Title: Hydroxyproline O-arabinosyltransferase 1 (HPAT1) in Arabidopsis thaliana

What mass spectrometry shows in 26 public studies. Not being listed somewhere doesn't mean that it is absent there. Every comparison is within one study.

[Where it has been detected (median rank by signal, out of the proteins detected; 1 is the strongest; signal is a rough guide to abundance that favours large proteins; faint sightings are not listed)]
cultured cells	#880 of 3500 (3 studies, 610 to 4100)
shoot	#1900 of 4800 (2 studies, 1500 to 2400)
leaf epidermis	#1800 of 3700 (1 study)
leaf epidermis (Arabidopsis thaliana with Fusarium graminearum)	#1800 of 3600 (1 study)
root	#2400 of 6200 (4 studies, 1600 to 3600)
mature pollen	#1900 of 3700 (1 study)
whole plant	#2400 of 4600 (5 studies, 1300 to 3700)
seedling	#2500 of 4600 (4 studies, 1100 to 3700)
cell suspension culture	#2700 of 4800 (1 study)
rosette	#2700 of 4600 (2 studies, 2400 to 3000)
seed	#3700 of 7800 (1 study)

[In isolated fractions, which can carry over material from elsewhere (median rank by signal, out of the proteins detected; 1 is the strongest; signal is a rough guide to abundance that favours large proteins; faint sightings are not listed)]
root, plasma membrane	#410 of 4800 (1 study)
seed, monosomes	#710 of 6300 (1 study)
seed, polysomes	#770 of 5300 (1 study)

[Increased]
pNHP1 line vs wild type [leaves of 28-day-old Arabidopsis thaliana plants]: 3.2x (n=3)
pNHP2 line vs wild type [leaves of 28-day-old Arabidopsis thaliana plants]: 3.1x (n=3)
150 mM NaCl for 2 days vs untreated, in bes1-D [seedlings of Arabidopsis thaliana bes1-D mutant]: 2.9x (n=3)

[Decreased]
imbibed (48 h) vs after-ripened seeds, monosomal fraction [seeds of Arabidopsis thaliana accession Col-0]: 13x (n=3)
imbibed (48 h) vs after-ripened seeds, monosomal fraction [seeds of Arabidopsis thaliana accession Cvi-0]: 8.3x (n=3)
72 h white light vs 0 h (etiolated) [whole seedlings of Arabidopsis thaliana Col-0 grown 3 days in the dark]: 1.8x (n=3)
96 h white light vs 0 h (etiolated) [whole seedlings of Arabidopsis thaliana Col-0 grown 3 days in the dark]: 2.3x (n=3)
nitrogen starvation vs control with nitrogen, in atg5 knockout [Arabidopsis thaliana plants]: 2.7x (n=4)
nitrogen starvation vs control with nitrogen, in atg7 knockout [Arabidopsis thaliana plants]: 1.6x (n=4)